== Caenorhabditis elegans C15H9.9 (Protein sleepless) [Q18032] ==

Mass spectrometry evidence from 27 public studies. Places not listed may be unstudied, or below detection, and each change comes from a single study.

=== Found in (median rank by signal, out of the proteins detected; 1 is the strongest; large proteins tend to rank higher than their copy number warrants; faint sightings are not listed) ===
- whole body; rank 520 of 4900 (6 studies, 420 to 850)
- adult worm; rank 400 of 2100 (1 study)
- whole organism; rank 640 of 3800 (7 studies, 500 to 1900)
- larva; rank 820 of 3300 (1 study)
- intestine; rank 640 of 1800 (1 study)
- L4 larva; rank 660 of 1700 (1 study)
- whole animal; rank 1100 of 4700 (4 studies, 920 to 1400)
- dauer larva; rank 910 of 3100 (1 study)
- whole worm; rank 700 of 1400 (1 study)
- young adult; rank 1400 of 5200 (2 studies, 1300 to 1500)
- gonad; rank 1300 of 2700 (1 study)

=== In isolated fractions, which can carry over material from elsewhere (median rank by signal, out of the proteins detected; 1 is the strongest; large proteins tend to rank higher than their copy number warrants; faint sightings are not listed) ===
- larva, soluble fraction; rank 210 of 790 (1 study)
- whole animal, polysomes; rank 560 of 2900 (1 study)
- whole-animal lysate, insoluble fraction; rank 730 of 2700 (1 study)
- whole-animal lysate, soluble fraction; rank 1100 of 4000 (1 study)

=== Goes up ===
- GCN1 mutant vs wild type, young [polysome fraction of Caenorhabditis elegans]: 1.7x (n=3)
- daf-2(e1370) vs wild type, both at day 15 of adulthood [whole adult C. elegans worms]: 1.6x (n=4)

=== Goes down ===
- rpn-6 RNAi vs empty vector RNAi [whole day 5 adult Caenorhabditis elegans worms]: quantified only in Vector RNAi (n=3)

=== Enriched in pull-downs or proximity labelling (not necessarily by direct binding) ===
- SUTU-7::TurboID pull-down vs SEC-61.B TurboID control [streptavidin pull-downs of biotinylated proteins from whole L4/young adult Caenorhabditis elegans MP3 strain]: 2.3x (n=3)
- SUTU-7::TurboID pull-down in maco-1 mutant vs SEC-61.B TurboID control [streptavidin pull-downs of biotinylated proteins from whole L4/young adult Caenorhabditis elegans MP3 strain]: 3x (n=3)

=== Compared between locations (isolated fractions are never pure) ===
- gonad vs intestine [Caenorhabditis elegans]: 4.3x lower (n=3)